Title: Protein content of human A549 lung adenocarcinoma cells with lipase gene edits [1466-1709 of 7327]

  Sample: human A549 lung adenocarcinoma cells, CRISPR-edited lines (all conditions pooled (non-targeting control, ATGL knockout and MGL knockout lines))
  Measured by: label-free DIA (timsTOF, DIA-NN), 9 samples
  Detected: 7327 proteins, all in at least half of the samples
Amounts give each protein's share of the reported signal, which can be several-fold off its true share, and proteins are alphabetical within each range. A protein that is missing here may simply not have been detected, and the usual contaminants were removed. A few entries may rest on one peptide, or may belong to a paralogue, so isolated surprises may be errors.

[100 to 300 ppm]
ABCC1 (Multidrug resistance-associated protein 1) [P33527]; ABRAXAS2 (BRISC complex subunit Abraxas 2) [Q15018]; ACADSB (Short/branched chain specific acyl-CoA dehydrogenase, mitochondrial) [P45954]; AIP (AH receptor-interacting protein) [O00170]; APOO (MICOS complex subunit MIC26) [Q9BUR5]; ARL2 (ADP-ribosylation factor-like protein 2) [P36404]; ARL3 (ADP-ribosylation factor-like protein 3) [P36405]; ATP5PF (ATP synthase peripheral stalk subunit F6, mitochondrial) [P18859]; AUP1 (Lipid droplet-regulating VLDL assembly factor AUP1) [Q9Y679]; BAZ2A (Bromodomain adjacent to zinc finger domain protein 2A) [Q9UIF9]; C8orf33 (UPF0488 protein C8orf33) [Q9H7E9]; CALD1 (Caldesmon) [Q05682]; CAMK2D (Calcium/calmodulin-dependent protein kinase type II subunit delta) [Q13557]; CFAP20 (Cilia- and flagella-associated protein 20) [Q9Y6A4]; CLNS1A (Methylosome subunit pICln) [P54105]; COASY (Bifunctional coenzyme A synthase) [Q13057]; DKC1 (H/ACA ribonucleoprotein complex subunit DKC1) [O60832]; DNAJA3 (DnaJ homolog subfamily A member 3, mitochondrial) [Q96EY1]; EMG1 (Ribosomal RNA small subunit methyltransferase NEP1) [Q92979]; FAM136A (Protein FAM136A) [Q96C01]; FAM98B (Protein FAM98B) [Q52LJ0]; FN1 (Fibronectin) [P02751]; GGCT (Gamma-glutamylcyclotransferase) [O75223]; GHITM (Growth hormone-inducible transmembrane protein) [Q9H3K2]; GNL3 (Guanine nucleotide-binding protein-like 3) [Q9BVP2]; GNS (N-acetylglucosamine-6-sulfatase) [P15586]; HADH (Hydroxyacyl-coenzyme A dehydrogenase, mitochondrial) [Q16836]; HEBP1 (Heme-binding protein 1) [Q9NRV9].
HERC4 (Probable E3 ubiquitin-protein ligase HERC4) [Q5GLZ8]; HEXA (Beta-hexosaminidase subunit alpha) [P06865]; HSPA4L (Heat shock 70 kDa protein 4L) [O95757]; HTATSF1 (17S U2 SnRNP complex component HTATSF1) [O43719]; KPNA6 (Importin subunit alpha-7) [O60684]; LAMB1 (Laminin subunit beta-1) [P07942]; LIMS1 (LIM and senescent cell antigen-like-containing domain protein 1) [P48059]; LSM4 (U6 snRNA-associated Sm-like protein LSm4) [Q9Y4Z0]; LSM7 (U6 snRNA-associated Sm-like protein LSm7) [Q9UK45]; MAGED2 (Melanoma-associated antigen D2) [Q9UNF1]; MOB4 (MOB-like protein phocein) [Q9Y3A3]; MRPL17 (Large ribosomal subunit protein bL17m) [Q9NRX2]; MRPS6 (Small ribosomal subunit protein bS6m) [P82932]; MRPS7 (Small ribosomal subunit protein uS7m) [Q9Y2R9]; MYL1/MYL3 (Myosin light chain 1/3, skeletal muscle isoform) [P05976]; NAT10 (RNA cytidine acetyltransferase) [Q9H0A0]; NAXE (NAD(P)H-hydrate epimerase) [Q8NCW5]; NUCB2 (Nucleobindin-2) [P80303]; OGT (UDP-N-acetylglucosamine--peptide N-acetylglucosaminyltransferase 110 kDa subunit) [O15294]; PRKACB (cAMP-dependent protein kinase catalytic subunit beta) [P22694]; PRKCA (Protein kinase C alpha type) [P17252]; PRSS23 (Serine protease 23) [O95084]; PTCD3 (Small ribosomal subunit protein mS39) [Q96EY7]; RFC4 (Replication factor C subunit 4) [P35249]; RRAS (Ras-related protein R-Ras) [P10301]; RUFY1 (RUN and FYVE domain-containing protein 1) [Q96T51]; SARS1 (Serine--tRNA ligase, cytoplasmic) [P49591]; SART3 (Spliceosome associated factor 3, U4/U6 recycling protein) [Q15020].
SCARB2 (Lysosome membrane protein 2) [Q14108]; SF3A2 (Splicing factor 3A subunit 2) [Q15428]; SLTM (SAFB-like transcription modulator) [Q9NWH9]; SMC1A (Structural maintenance of chromosomes protein 1A) [Q14683]; SMC3 (Structural maintenance of chromosomes protein 3) [Q9UQE7]; SNX3 (Sorting nexin-3) [O60493]; SRP14 (Signal recognition particle 14 kDa protein) [P37108]; SUCLA2 (Succinate--CoA ligase [ADP-forming] subunit beta, mitochondrial) [Q9P2R7]; TBCD (Tubulin-specific chaperone D) [Q9BTW9]; TCERG1 (Transcription elongation regulator 1) [O14776]; TIPRL (TIP41-like protein) [O75663]; TMEM230 (Transmembrane protein 230) [Q96A57]; TMX2 (Thioredoxin-related transmembrane protein 2) [Q9Y320]; TOMM6 (Mitochondrial import receptor subunit TOM6 homolog) [Q96B49]; TRA2B (Transformer-2 protein homolog beta) [P62995]; U2AF2 (Splicing factor U2AF 65 kDa subunit) [P26368]; UBA6 (Ubiquitin-like modifier-activating enzyme 6) [A0AVT1]; UCHL5 (Ubiquitin carboxyl-terminal hydrolase isozyme L5) [Q9Y5K5]; USO1 (General vesicular transport factor p115) [O60763]; WBP2 (WW domain-binding protein 2) [Q969T9]; YKT6 (Synaptobrevin homolog YKT6) [O15498]; ZNF326 (DBIRD complex subunit ZNF326) [Q5BKZ1].

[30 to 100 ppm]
ACO1 (Cytoplasmic aconitate hydratase) [P21399]; ADAM9 (Disintegrin and metalloproteinase domain-containing protein 9) [Q13443]; ADPGK (ADP-dependent glucokinase) [Q9BRR6]; AKR1A1 (Aldo-keto reductase family 1 member A1) [P14550]; ALDH16A1 (Aldehyde dehydrogenase family 16 member A1) [Q8IZ83]; ANP32E (Acidic leucine-rich nuclear phosphoprotein 32 family member E) [Q9BTT0]; AP2A2 (AP-2 complex subunit alpha-2) [O94973]; ARF5 (ADP-ribosylation factor 5) [P84085]; ARFIP1 (Arfaptin-1) [P53367]; ARPC1A (Actin-related protein 2/3 complex subunit 1A) [Q92747]; ASAH1 (Acid ceramidase) [Q13510]; ATP5MK (ATP synthase F(0) complex subunit k, mitochondrial) [Q96IX5]; ATP6V0D1 (V-type proton ATPase subunit d 1) [P61421]; ATXN10 (Ataxin-10) [Q9UBB4].
CAVIN2 (Caveolae-associated protein 2) [O95810]; CCDC6 (Coiled-coil domain-containing protein 6) [Q16204]; CD63 (CD63 antigen) [P08962]; CHRAC1 (Chromatin accessibility complex protein 1) [Q9NRG0]; CMPK1 (UMP-CMP kinase) [P30085]; CNOT1 (CCR4-NOT transcription complex subunit 1) [A5YKK6]; CNP (2',3'-cyclic-nucleotide 3'-phosphodiesterase) [P09543]; COA3 (Cytochrome c oxidase assembly factor 3 homolog, mitochondrial) [Q9Y2R0]; COLGALT1 (Procollagen galactosyltransferase 1) [Q8NBJ5]; COPG2 (Coatomer subunit gamma-2) [Q9UBF2]; COPS7B (COP9 signalosome complex subunit 7b) [Q9H9Q2]; CPPED1 (Serine/threonine-protein phosphatase CPPED1) [Q9BRF8]; CPSF7 (Cleavage and polyadenylation specificity factor subunit 7) [Q8N684]; CRAT (Carnitine O-acetyltransferase) [P43155].
CRKL (Crk-like protein) [P46109]; CSK (Tyrosine-protein kinase CSK) [P41240]; CSNK1A1 (Casein kinase I isoform alpha) [P48729]; CTSZ (Cathepsin Z) [Q9UBR2]; CUL3 (Cullin-3) [Q13618]; CYSTM1 (Cysteine-rich and transmembrane domain-containing protein 1) [Q9H1C7]; CZIB (CXXC motif containing zinc binding protein) [Q9NWV4]; DBN1 (Drebrin) [Q16643]; DCTN1 (Dynactin subunit 1) [Q14203]; DDX24 (ATP-dependent RNA helicase DDX24) [Q9GZR7]; DDX47 (Probable ATP-dependent RNA helicase DDX47) [Q9H0S4]; DDX56 (Probable ATP-dependent RNA helicase DDX56) [Q9NY93]; DHRS1 (Dehydrogenase/reductase SDR family member 1) [Q96LJ7]; DNPH1 (5-hydroxymethyl-dUMP N-hydrolase) [O43598].
EEF1E1 (Eukaryotic translation elongation factor 1 epsilon-1) [O43324]; EMC4 (ER membrane protein complex subunit 4) [Q5J8M3]; EMC8 (ER membrane protein complex subunit 8) [O43402]; EPB41L2 (Band 4.1-like protein 2) [O43491]; EPN1 (Epsin-1) [Q9Y6I3]; ESD (S-formylglutathione hydrolase) [P10768]; ESYT1 (Extended synaptotagmin-1) [Q9BSJ8]; EXOC4 (Exocyst complex component 4) [Q96A65]; EXOSC10 (Exosome complex component 10) [Q01780]; EXOSC6 (Exosome complex component MTR3) [Q5RKV6]; FAF2 (FAS-associated factor 2) [Q96CS3]; FLOT1 (Flotillin-1) [O75955]; FOXK1 (Forkhead box protein K1) [P85037]; GADD45GIP1 (Large ribosomal subunit protein mL64) [Q8TAE8].
GEMIN5 (Gem-associated protein 5) [Q8TEQ6]; GGT1 (Glutathione hydrolase 1 proenzyme) [P19440]; GIT1 (ARF GTPase-activating protein GIT1) [Q9Y2X7]; GOLM2 (Protein GOLM2) [Q6P4E1]; GTF3C5 (General transcription factor 3C polypeptide 5) [Q9Y5Q8]; H1-3 (Histone H1.3) [P16402]; H2AC4/H2AC25/H2AC6 (Histone H2A type 1-B/E) [P04908]; HKDC1 (Hexokinase HKDC1) [Q2TB90]; HMGN2 (Non-histone chromosomal protein HMG-17) [P05204]; HSPA14 (Heat shock 70 kDa protein 14) [Q0VDF9]; HYOU1 (Hypoxia up-regulated protein 1) [Q9Y4L1]; IFT27 (Intraflagellar transport protein 27 homolog) [Q9BW83]; ITGA2 (Integrin alpha-2) [P17301]; ITGB4 (Integrin beta-4) [P16144].
ITGB5 (Integrin beta-5) [P18084]; KIF2A (Kinesin-like protein KIF2A) [O00139]; KPNA4 (Importin subunit alpha-3) [O00629]; LIG1 (DNA ligase 1) [P18858]; LONP1 (Lon protease homolog, mitochondrial) [P36776]; LSM14A (Protein LSM14 homolog A) [Q8ND56]; LSM3 (U6 snRNA-associated Sm-like protein LSm3) [P62310]; LXN (Latexin) [Q9BS40]; MAGOH/MAGOHB (Protein mago nashi homolog) [P61326]; MAP1LC3B2/MAP1LC3B (Microtubule-associated protein 1 light chain 3 beta 2) [A6NCE7]; MID1 (E3 ubiquitin-protein ligase Midline-1) [O15344]; MRPL15 (Large ribosomal subunit protein uL15m) [Q9P015]; MRPL37 (Large ribosomal subunit protein mL37) [Q9BZE1]; MRPS23 (Small ribosomal subunit protein mS23) [Q9Y3D9].
MYCBP (c-Myc-binding protein) [Q99417]; NAA25 (N-alpha-acetyltransferase 25, NatB auxiliary subunit) [Q14CX7]; NAA50 (N-alpha-acetyltransferase 50) [Q9GZZ1]; NAE1 (NEDD8-activating enzyme E1 regulatory subunit) [Q13564]; NCAPH (Condensin complex subunit 2) [Q15003]; NCBP2 (Nuclear cap-binding protein subunit 2) [P52298]; NDUFA8 (NADH dehydrogenase [ubiquinone] 1 alpha subcomplex subunit 8) [P51970]; NDUFB1 (NADH dehydrogenase [ubiquinone] 1 beta subcomplex subunit 1) [O75438]; NDUFB8 (NADH dehydrogenase [ubiquinone] 1 beta subcomplex subunit 8, mitochondrial) [O95169]; NDUFS2 (NADH dehydrogenase [ubiquinone] iron-sulfur protein 2, mitochondrial) [O75306]; NDUFV2 (NADH dehydrogenase [ubiquinone] flavoprotein 2, mitochondrial) [P19404]; NPC2 (NPC intracellular cholesterol transporter 2) [P61916]; NRDC (Nardilysin) [O43847]; NRP1 (Neuropilin-1) [O14786].
NSA2 (Ribosome biogenesis protein NSA2 homolog) [O95478]; NT5E (5'-nucleotidase) [P21589]; NUFIP2 (FMR1-interacting protein NUFIP2) [Q7Z417]; NUP133 (Nuclear pore complex protein Nup133) [Q8WUM0]; OSBP (Oxysterol-binding protein 1) [P22059]; PC (Pyruvate carboxylase, mitochondrial) [P11498]; PHF5A (PHD finger-like domain-containing protein 5A) [Q7RTV0]; PLAA (Phospholipase A-2-activating protein) [Q9Y263]; PLOD1 (Procollagen-lysine,2-oxoglutarate 5-dioxygenase 1) [Q02809]; PLS1 (Plastin-1) [Q14651]; PNP (Purine nucleoside phosphorylase) [P00491]; POLD1 (DNA polymerase delta catalytic subunit) [P28340]; POLR2A (DNA-directed RNA polymerase II subunit RPB1) [P24928]; POLR2E (DNA-directed RNA polymerases I, II, and III subunit RPABC1) [P19388].
PPA2 (Inorganic pyrophosphatase 2, mitochondrial) [Q9H2U2]; PPIH (Peptidyl-prolyl cis-trans isomerase H) [O43447]; PPM1B (Protein phosphatase 1B) [O75688]; PPP1R21 (Protein phosphatase 1 regulatory subunit 21) [Q6ZMI0]; PRKAR1A (cAMP-dependent protein kinase type I-alpha regulatory subunit) [P10644]; PRPF31 (U4/U6 small nuclear ribonucleoprotein Prp31) [Q8WWY3]; PRPSAP2 (Phosphoribosyl pyrophosphate synthase-associated protein 2) [O60256]; PSAP (Prosaposin) [P07602]; PSMG1 (Proteasome assembly chaperone 1) [O95456]; PTPN11 (Tyrosine-protein phosphatase non-receptor type 11) [Q06124]; PUM3 (Pumilio homolog 3) [Q15397]; PUS7 (Pseudouridylate synthase 7 homolog) [Q96PZ0]; PYGL (Glycogen phosphorylase, liver form) [P06737]; QNG1 (Queuosine 5'-phosphate N-glycosylase/hydrolase) [Q5T6V5].
RAB13 (Ras-related protein Rab-13) [P51153]; RAB21 (Ras-related protein Rab-21) [Q9UL25]; RAB27B (Ras-related protein Rab-27B) [O00194]; RAB34 (Ras-related protein Rab-34) [Q9BZG1]; RAD23A (UV excision repair protein RAD23 homolog A) [P54725]; RAVER1 (Ribonucleoprotein PTB-binding 1) [Q8IY67]; RBM47 (RNA-binding protein 47) [A0AV96]; RELA (Transcription factor p65) [Q04206]; ROCK2 (Rho-associated protein kinase 2) [O75116]; RPA3 (Replication protein A 14 kDa subunit) [P35244]; RPL36AL (Ribosomal protein eL42-like) [Q969Q0]; S100P (Protein S100-P) [P25815]; SCFD1 (Sec1 family domain-containing protein 1) [Q8WVM8]; SDCBP (Syntenin-1) [O00560].
SEC23IP (SEC23-interacting protein) [Q9Y6Y8]; SGF29 (SAGA-associated factor 29) [Q96ES7]; SIGMAR1 (Sigma non-opioid intracellular receptor 1) [Q99720]; SLC15A4 (Solute carrier family 15 member 4) [Q8N697]; SLC27A4 (Long-chain fatty acid transport protein 4) [Q6P1M0]; SNRPC (U1 small nuclear ribonucleoprotein C) [P09234]; SNRPF (Small nuclear ribonucleoprotein F) [P62306]; SNRPGP15/SNRPG (Putative small nuclear ribonucleoprotein G-like protein 15) [A8MWD9]; STMN2 (Stathmin-2) [Q93045]; SYAP1 (Synapse-associated protein 1) [Q96A49]; SYNPO (Synaptopodin) [Q8N3V7]; TBRG4 (FAST kinase domain-containing protein 4) [Q969Z0]; TEX264 (Testis-expressed protein 264) [Q9Y6I9]; TMEM167A (Protein kish-A) [Q8TBQ9].
TMEM205 (Transmembrane protein 205) [Q6UW68]; TMEM214 (Transmembrane protein 214) [Q6NUQ4]; TOMM5 (Mitochondrial import receptor subunit TOM5 homolog) [Q8N4H5]; TRAPPC3 (Trafficking protein particle complex subunit 3) [O43617]; TST (Thiosulfate sulfurtransferase) [Q16762]; TUBB3 (Tubulin beta-3 chain) [Q13509]; UBE2D1/UBE2D4 (Ubiquitin-conjugating enzyme E2 D1) [P51668]; UBE2V1 (Ubiquitin-conjugating enzyme E2 variant 1) [Q13404]; UBXN1 (UBX domain-containing protein 1) [Q04323]; XPO4 (Exportin-4) [Q9C0E2]; ZC3H14 (Zinc finger CCCH domain-containing protein 14) [Q6PJT7]; ZCCHC8 (Zinc finger CCHC domain-containing protein 8) [Q6NZY4].